**Whole-cell proteome of PHA-activated primary human CD4+ T helper (Th0) cells (1 to 246 of 3445)**

CD4+ T cells were purified from human blood, activated with PHA and expanded with IL-2 without polarizing cytokines, giving non-polarized Th0 helper cells. Whole-cell lysates were measured by single-shot label-free proteomics, serving as a reference for how abundant each protein is in these cells.

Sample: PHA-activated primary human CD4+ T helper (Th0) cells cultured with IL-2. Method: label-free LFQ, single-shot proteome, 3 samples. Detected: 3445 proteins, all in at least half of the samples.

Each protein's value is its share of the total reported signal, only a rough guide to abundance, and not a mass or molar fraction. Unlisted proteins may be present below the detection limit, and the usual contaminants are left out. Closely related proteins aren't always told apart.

| Symbol | Accession | Protein | Amount (%) |
| --- | --- | --- | --- |
| ACTG1 | P63261 | Actin, cytoplasmic 2 | 4.9 |
| H4C1 | P62805 | Histone H4 | 1.9 |
| ENO1 | P06733 | Alpha-enolase | 1.8 |
| VIM | P08670 | Vimentin | 1.6 |
| H2BC9/H2BC18 | Q93079 | Histone H2B type 1-H | 1.4 |
| GAPDH | P04406 | Glyceraldehyde-3-phosphate dehydrogenase | 1.4 |
| MYH9 | P35579 | Myosin-9 | 1.3 |
| H2AC18/H2AC20 | Q6FI13 | Histone H2A type 2-A | 1.2 |
| LDHA | P00338 | L-lactate dehydrogenase A chain | 1.1 |
| HSP90AB1 | P08238 | Heat shock protein HSP 90-beta | 1 |
| EEF1A1/EEF1A1P5 | P68104 | Elongation factor 1-alpha 1 | 0.93 |
| LCP1 | P13796 | Plastin-2 | 0.92 |
| H3-3A | P84243 | Histone H3.3 | 0.91 |
| TUBA1B | P68363 | Tubulin alpha-1B chain | 0.91 |
| TUBB4B/TUBB4A | P68371 | Tubulin beta-4B chain | 0.9 |
| HSPA8 | P11142 | Heat shock cognate 71 kDa protein | 0.89 |
| PFN1 | P07737 | Profilin-1 | 0.88 |
| TPI1 | P60174 | Triosephosphate isomerase | 0.8 |
| H1-2 | P16403 | Histone H1.2 | 0.75 |
| ALDOA | P04075 | Fructose-bisphosphate aldolase A | 0.75 |
| CORO1A | P31146 | Coronin-1A | 0.73 |
| EEF2 | P13639 | Elongation factor 2 | 0.73 |
| PGK1 | P00558 | Phosphoglycerate kinase 1 | 0.7 |
| PKM | P14618 | Pyruvate kinase PKM | 0.68 |
| YWHAZ | P63104 | 14-3-3 protein zeta/delta | 0.64 |
| PPIA | P62937 | Peptidyl-prolyl cis-trans isomerase A | 0.61 |
| HSPD1 | P10809 | 60 kDa heat shock protein, mitochondrial | 0.57 |
| CFL1 | P23528 | Cofilin-1 | 0.54 |
| MSN | P26038 | Moesin | 0.53 |
| GPI | P06744 | Glucose-6-phosphate isomerase | 0.47 |
| RPS27A | P62979 | Ubiquitin-ribosomal protein eS31 fusion protein | 0.45 |
| TPM3 | P06753 | Tropomyosin alpha-3 chain | 0.45 |
| HNRNPA2B1 | P22626 | Heterogeneous nuclear ribonucleoproteins A2/B1 | 0.45 |
| LDHB | P07195 | L-lactate dehydrogenase B chain | 0.44 |
| H1-5 | P16401 | Histone H1.5 | 0.41 |
| TLN1 | Q9Y490 | Talin-1 | 0.4 |
| FLNA | P21333 | Filamin-A | 0.35 |
| ANXA2/ANXA2P2 | P07355 | Annexin A2 | 0.35 |
| ANXA6 | P08133 | Annexin A6 | 0.33 |
| HNRNPK | P61978 | Heterogeneous nuclear ribonucleoprotein K | 0.33 |
| ACTN4 | O43707 | Alpha-actinin-4 | 0.32 |
| HSP90AA1 | P07900 | Heat shock protein HSP 90-alpha | 0.32 |
| NPM1 | P06748 | Nucleophosmin | 0.32 |
| PRKDC | P78527 | DNA-dependent protein kinase catalytic subunit | 0.3 |
| RAC2 | P15153 | Ras-related C3 botulinum toxin substrate 2 | 0.3 |
| PRDX1 | Q06830 | Peroxiredoxin-1 | 0.29 |
| CAP1 | Q01518 | Adenylyl cyclase-associated protein 1 | 0.29 |
| HMGB1/HMGB1P1 | P09429 | High mobility group protein B1 | 0.28 |
| LGALS1 | P09382 | Galectin-1 | 0.28 |
| HNRNPU | Q00839 | Heterogeneous nuclear ribonucleoprotein U | 0.27 |
| ATP5F1B | P06576 | ATP synthase F(1) complex subunit beta, mitochondrial | 0.26 |
| VCP | P55072 | Transitional endoplasmic reticulum ATPase | 0.26 |
| TUBB | P07437 | Tubulin beta chain | 0.26 |
| RNF213 | Q63HN8 | E3 ubiquitin-protein ligase RNF213 | 0.26 |
| HSPA5 | P11021 | Endoplasmic reticulum chaperone BiP | 0.25 |
| ARHGDIB | P52566 | Rho GDP-dissociation inhibitor 2 | 0.24 |
| ATP5F1A | P25705 | ATP synthase F(1) complex subunit alpha, mitochondrial | 0.24 |
| AHNAK | Q09666 | Neuroblast differentiation-associated protein AHNAK | 0.24 |
| TAGLN2 | P37802 | Transgelin-2 | 0.24 |
| PGAM1 | P18669 | Phosphoglycerate mutase 1 | 0.24 |
| PDIA3 | P30101 | Protein disulfide-isomerase A3 | 0.24 |
| RPL4 | P36578 | Large ribosomal subunit protein uL4 | 0.24 |
| NCL | P19338 | Nucleolin | 0.23 |
| RPSA | P08865 | Small ribosomal subunit protein uS2 | 0.22 |
| LMNB1 | P20700 | Lamin-B1 | 0.22 |
| MYL6 | P60660 | Myosin light polypeptide 6 | 0.22 |
| SPTAN1 | Q13813 | Spectrin alpha chain, non-erythrocytic 1 | 0.22 |
| NME2/NME2P1 | P22392 | Nucleoside diphosphate kinase B | 0.22 |
| TMSB4X | P62328 | Thymosin beta-4 | 0.22 |
| HNRNPA1/HNRNPA1L2 | P09651 | Heterogeneous nuclear ribonucleoprotein A1 | 0.21 |
| CLTC | Q00610 | Clathrin heavy chain 1 | 0.21 |
| RPL13 | P26373 | Large ribosomal subunit protein eL13 | 0.21 |
| STIP1 | P31948 | Stress-induced-phosphoprotein 1 | 0.21 |
| RPL6 | Q02878 | Large ribosomal subunit protein eL6 | 0.21 |
| HMGB2 | P26583 | High mobility group protein B2 | 0.2 |
| HNRNPM | P52272 | Heterogeneous nuclear ribonucleoprotein M | 0.2 |
| PSME1 | Q06323 | Proteasome activator complex subunit 1 | 0.2 |
| RAN | P62826 | GTP-binding nuclear protein Ran | 0.2 |
| RPS4X | P62701 | Small ribosomal subunit protein eS4, X isoform | 0.19 |
| WARS1 | P23381 | Tryptophan--tRNA ligase, cytoplasmic | 0.19 |
| RPS12 | P25398 | Small ribosomal subunit protein eS12 | 0.19 |
| STAT1 | P42224 | Signal transducer and activator of transcription 1-alpha/beta | 0.19 |
| PLEC | Q15149 | Plectin | 0.19 |
| SLC25A6 | P12236 | ADP/ATP translocase 3 | 0.19 |
| IQGAP1 | P46940 | Ras GTPase-activating-like protein IQGAP1 | 0.19 |
| ACTR3 | P61158 | Actin-related protein 3 | 0.19 |
| EIF4A1 | P60842 | Eukaryotic initiation factor 4A-I | 0.18 |
| SPTBN1 | Q01082 | Spectrin beta chain, non-erythrocytic 1 | 0.18 |
| HNRNPD | Q14103 | Heterogeneous nuclear ribonucleoprotein D0 | 0.18 |
| XRCC6 | P12956 | X-ray repair cross-complementing protein 6 | 0.18 |
| HSP90B1 | P14625 | Endoplasmin | 0.18 |
| H2BC17/H2BC3 | P23527 | Histone H2B type 1-O | 0.18 |
| RPS3A | P61247 | Small ribosomal subunit protein eS1 | 0.18 |
| HNRNPC | P07910 | Heterogeneous nuclear ribonucleoproteins C1/C2 | 0.18 |
| EZR | P15311 | Ezrin | 0.18 |
| CCT2 | P78371 | T-complex protein 1 subunit beta | 0.18 |
| RPL7A | P62424 | Large ribosomal subunit protein eL8 | 0.18 |
| RPS8 | P62241 | Small ribosomal subunit protein eS8 | 0.17 |
| PCBP1 | Q15365 | Poly(rC)-binding protein 1 | 0.17 |
| CSE1L | P55060 | Exportin-2 | 0.17 |
| PTPRC | P08575 | Receptor-type tyrosine-protein phosphatase C | 0.17 |
| HSPA9 | P38646 | Stress-70 protein, mitochondrial | 0.16 |
| KPNB1 | Q14974 | Importin subunit beta-1 | 0.16 |
| SFPQ | P23246 | Splicing factor, proline- and glutamine-rich | 0.16 |
| CCT5 | P48643 | T-complex protein 1 subunit epsilon | 0.16 |
| DDX5 | P17844 | Probable ATP-dependent RNA helicase DDX5 | 0.16 |
| RPL7 | P18124 | Large ribosomal subunit protein uL30 | 0.15 |
| RPL3 | P39023 | Large ribosomal subunit protein uL3 | 0.15 |
| S100A4 | P26447 | Protein S100-A4 | 0.15 |
| GDI2 | P50395 | Rab GDP dissociation inhibitor beta | 0.15 |
| TPM4 | P67936 | Tropomyosin alpha-4 chain | 0.15 |
| UBA1 | P22314 | Ubiquitin-like modifier-activating enzyme 1 | 0.15 |
| WDR1 | O75083 | WD repeat-containing protein 1 | 0.15 |
| CCT8 | P50990 | T-complex protein 1 subunit theta | 0.15 |
| MTHFD1 | P11586 | C-1-tetrahydrofolate synthase, cytoplasmic | 0.15 |
| RPS9 | P46781 | Small ribosomal subunit protein uS4 | 0.15 |
| CLIC1 | O00299 | Chloride intracellular channel protein 1 | 0.15 |
| MDH2 | P40926 | Malate dehydrogenase, mitochondrial | 0.15 |
| EEF1G | P26641 | Elongation factor 1-gamma | 0.15 |
| PARP1 | P09874 | Poly [ADP-ribose] polymerase 1 | 0.15 |
| P4HB | P07237 | Protein disulfide-isomerase | 0.15 |
| TXN | P10599 | Thioredoxin | 0.14 |
| YWHAB | P31946 | 14-3-3 protein beta/alpha | 0.14 |
| RPLP2 | P05387 | Large ribosomal subunit protein P2 | 0.14 |
| DYNC1H1 | Q14204 | Cytoplasmic dynein 1 heavy chain 1 | 0.14 |
| CCT3 | P49368 | T-complex protein 1 subunit gamma | 0.14 |
| CALR | P27797 | Calreticulin | 0.14 |
| HNRNPF | P52597 | Heterogeneous nuclear ribonucleoprotein F | 0.14 |
| HLA-A | P04439 | HLA class I histocompatibility antigen, A alpha chain | 0.14 |
| FASN | P49327 | Fatty acid synthase | 0.14 |
| PABPC1 | P11940 | Polyadenylate-binding protein 1 | 0.14 |
| MYO1G | B0I1T2 | Unconventional myosin-Ig | 0.14 |
| PCNA | P12004 | Proliferating cell nuclear antigen | 0.14 |
| HSPE1 | P61604 | 10 kDa heat shock protein, mitochondrial | 0.13 |
| ARPC1B | O15143 | Actin-related protein 2/3 complex subunit 1B | 0.13 |
| RACK1 | P63244 | Small ribosomal subunit protein RACK1 | 0.13 |
| PA2G4 | Q9UQ80 | Proliferation-associated protein 2G4 | 0.13 |
| CAPZB | P47756 | F-actin-capping protein subunit beta | 0.13 |
| PTMA | P06454 | Prothymosin alpha | 0.13 |
| TCP1 | P17987 | T-complex protein 1 subunit alpha | 0.13 |
| RPS18 | P62269 | Small ribosomal subunit protein uS13 | 0.13 |
| GZMA | P12544 | Granzyme A | 0.13 |
| SAMHD1 | Q9Y3Z3 | Deoxynucleoside triphosphate triphosphohydrolase SAMHD1 | 0.13 |
| CALM1 | E7EMB3 | Calmodulin | 0.13 |
| MIF | P14174 | Macrophage migration inhibitory factor | 0.13 |
| ILF3 | Q12906 | Interleukin enhancer-binding factor 3 | 0.13 |
| ANXA5 | P08758 | Annexin A5 | 0.13 |
| RPS11 | P62280 | Small ribosomal subunit protein uS17 | 0.12 |
| YWHAE | P62258 | 14-3-3 protein epsilon | 0.12 |
| HNRNPA3 | P51991 | Heterogeneous nuclear ribonucleoprotein A3 | 0.12 |
| DHX9 | Q08211 | ATP-dependent RNA helicase A | 0.12 |
| PSME2 | Q9UL46 | Proteasome activator complex subunit 2 | 0.12 |
| CCT6A | P40227 | T-complex protein 1 subunit zeta | 0.12 |
| ARPC2 | O15144 | Actin-related protein 2/3 complex subunit 2 | 0.12 |
| XRCC5 | P13010 | X-ray repair cross-complementing protein 5 | 0.12 |
| HSPA1B/HSPA1A | P0DMV9 | Heat shock 70 kDa protein 1B | 0.12 |
| RPL19 | P84098 | Large ribosomal subunit protein eL19 | 0.12 |
| TALDO1 | P37837 | Transaldolase | 0.12 |
| YWHAQ | P27348 | 14-3-3 protein theta | 0.12 |
| DDX39A | O00148 | ATP-dependent RNA helicase DDX39A | 0.12 |
| EVL | Q9UI08 | Ena/VASP-like protein | 0.12 |
| EEF1D | P29692 | Elongation factor 1-delta | 0.11 |
| RPL5 | P46777 | Large ribosomal subunit protein uL18 | 0.11 |
| TMSB10 | P63313 | Thymosin beta-10 | 0.11 |
| NUMA1 | Q14980 | Nuclear mitotic apparatus protein 1 | 0.11 |
| ESYT1 | Q9BSJ8 | Extended synaptotagmin-1 | 0.11 |
| B2M | P61769 | Beta-2-microglobulin | 0.11 |
| HNRNPH1 | P31943 | Heterogeneous nuclear ribonucleoprotein H | 0.11 |
| RPL23A | P62750 | Large ribosomal subunit protein uL23 | 0.11 |
| RPL18 | Q07020 | Large ribosomal subunit protein eL18 | 0.11 |
| HNRNPL | P14866 | Heterogeneous nuclear ribonucleoprotein L | 0.11 |
| MYL12B/MYL12A/MYL9 | O14950 | Myosin regulatory light chain 12B | 0.11 |
| RPLP0/RPLP0P6 | P05388 | Large ribosomal subunit protein uL10 | 0.11 |
| PPIB | P23284 | Peptidyl-prolyl cis-trans isomerase B | 0.1 |
| PRDX2 | P32119 | Peroxiredoxin-2 | 0.1 |
| CAPZA1 | P52907 | F-actin-capping protein subunit alpha-1 | 0.1 |
| CDC42 | P60953 | Cell division control protein 42 homolog | 0.1 |
| PHB1 | P35232 | Prohibitin 1 | 0.1 |
| RPL24 | P83731 | Large ribosomal subunit protein eL24 | 0.1 |
| MKI67 | P46013 | Proliferation marker protein Ki-67 | 0.1 |
| COTL1 | Q14019 | Coactosin-like protein | 0.1 |
| TKT | P29401 | Transketolase | 0.1 |
| CCT7 | Q99832 | T-complex protein 1 subunit eta | 0.1 |
| HCLS1 | P14317 | Hematopoietic lineage cell-specific protein | 0.1 |
| ACTR2 | P61160 | Actin-related protein 2 | 0.1 |
| RPS3 | P23396 | Small ribosomal subunit protein uS3 | 0.1 |
| CCT4 | P50991 | T-complex protein 1 subunit delta | 0.1 |
| ARHGDIA | P52565 | Rho GDP-dissociation inhibitor 1 | 0.099 |
| PPP1CA | P62136 | Serine/threonine-protein phosphatase PP1-alpha catalytic subunit | 0.098 |
| RPS2 | P15880 | Small ribosomal subunit protein uS5 | 0.098 |
| IDH2 | P48735 | Isocitrate dehydrogenase [NADP], mitochondrial | 0.097 |
| SHMT2 | P34897 | Serine hydroxymethyltransferase, mitochondrial | 0.096 |
| TUFM | P49411 | Elongation factor Tu, mitochondrial | 0.096 |
| SEPTIN9 | Q9UHD8 | Septin-9 | 0.096 |
| VDAC1 | P21796 | Non-selective voltage-gated ion channel VDAC1 | 0.095 |
| RPL27A | P46776 | Large ribosomal subunit protein uL15 | 0.095 |
| EIF3A | Q14152 | Eukaryotic translation initiation factor 3 subunit A | 0.094 |
| TPT1 | P13693 | Translationally-controlled tumor protein | 0.094 |
| PTBP1 | P26599 | Polypyrimidine tract-binding protein 1 | 0.094 |
| MCM4 | P33991 | DNA replication licensing factor MCM4 | 0.093 |
| RPS5 | P46782 | Small ribosomal subunit protein uS7 | 0.093 |
| GANAB | Q14697 | Neutral alpha-glucosidase AB | 0.092 |
| HK1 | P19367 | Hexokinase-1 | 0.092 |
| PSMD2 | Q13200 | 26S proteasome non-ATPase regulatory subunit 2 | 0.092 |
| HINT1 | P49773 | Adenosine 5'-monophosphoramidase HINT1 | 0.091 |
| HSPH1 | Q92598 | Heat shock protein 105 kDa | 0.091 |
| NONO | Q15233 | Non-POU domain-containing octamer-binding protein | 0.091 |
| MCM3 | P25205 | DNA replication licensing factor MCM3 | 0.091 |
| RPL8 | P62917 | Large ribosomal subunit protein uL2 | 0.09 |
| RPS19 | P39019 | Small ribosomal subunit protein eS19 | 0.09 |
| DDX3X | O00571 | ATP-dependent RNA helicase DDX3X | 0.09 |
| ATIC | P31939 | Bifunctional purine biosynthesis protein ATIC | 0.09 |
| LSP1 | P33241 | Lymphocyte-specific protein 1 | 0.09 |
| RPS25 | P62851 | Small ribosomal subunit protein eS25 | 0.089 |
| RPS13 | P62277 | Small ribosomal subunit protein uS15 | 0.088 |
| MCM6 | Q14566 | DNA replication licensing factor MCM6 | 0.088 |
| YBX1 | P67809 | Y-box-binding protein 1 | 0.087 |
| RPS6 | P62753 | Small ribosomal subunit protein eS6 | 0.087 |
| SERBP1 | Q8NC51 | SERPINE1 mRNA-binding protein 1 | 0.087 |
| LZTFL1 | Q9NQ48 | Leucine zipper transcription factor-like protein 1 | 0.087 |
| MATR3 | P43243 | Matrin-3 | 0.086 |
| CANX | P27824 | Calnexin | 0.086 |
| PPP2R1A | P30153 | Serine/threonine-protein phosphatase 2A 65 kDa regulatory subunit A alpha isoform | 0.086 |
| RPL10A | P62906 | Large ribosomal subunit protein uL1 | 0.086 |
| RBBP4 | Q09028 | Histone-binding protein RBBP4 | 0.085 |
| ATP1A1 | P05023 | Sodium/potassium-transporting ATPase subunit alpha-1 | 0.084 |
| RPL10 | P27635 | Large ribosomal subunit protein uL16 | 0.084 |
| CACYBP | Q9HB71 | Calcyclin-binding protein | 0.084 |
| PARK7 | Q99497 | Parkinson disease protein 7 | 0.083 |
| CAND1 | Q86VP6 | Cullin-associated NEDD8-dissociated protein 1 | 0.082 |
| LRPPRC | P42704 | Leucine-rich PPR motif-containing protein, mitochondrial | 0.082 |
| RPL15 | P61313 | Large ribosomal subunit protein eL15 | 0.081 |
| ACLY | P53396 | ATP-citrate synthase | 0.081 |
| KHSRP | Q92945 | Far upstream element-binding protein 2 | 0.079 |
| ARPC4 | P59998 | Actin-related protein 2/3 complex subunit 4 | 0.079 |
| EPRS1 | P07814 | Bifunctional glutamate/proline--tRNA ligase | 0.079 |
| SYNCRIP | O60506 | Heterogeneous nuclear ribonucleoprotein Q | 0.079 |
| DUT | P33316 | Deoxyuridine 5'-triphosphate nucleotidohydrolase, mitochondrial | 0.079 |
| PRPF8 | Q6P2Q9 | Pre-mRNA-processing-splicing factor 8 | 0.079 |
| SOD1 | P00441 | Superoxide dismutase [Cu-Zn] | 0.078 |
| MVP | Q14764 | Major vault protein | 0.078 |
| MCM7 | P33993 | DNA replication licensing factor MCM7 | 0.077 |
| MACROH2A1 | O75367 | Core histone macro-H2A.1 | 0.077 |
| ARF1/ARF3 | P84077 | ADP-ribosylation factor 1 | 0.077 |
| RPL17 | P18621 | Large ribosomal subunit protein uL22 | 0.077 |
| EIF5A/EIF5AL1/EIF5A2 | P63241 | Eukaryotic translation initiation factor 5A-1 | 0.076 |

Besides actin, histones and vimentin, the most abundant proteins include many glycolytic enzymes (ENO1, GAPDH, LDHA, TPI1, ALDOA, PGK1, PKM), in keeping with the high glycolytic activity of activated T cells. Leukocyte-restricted cytoskeletal regulators such as plastin-2 (LCP1), coronin-1A and RAC2 also rank high, and the activation-induced transcription factor IRF4 is detected.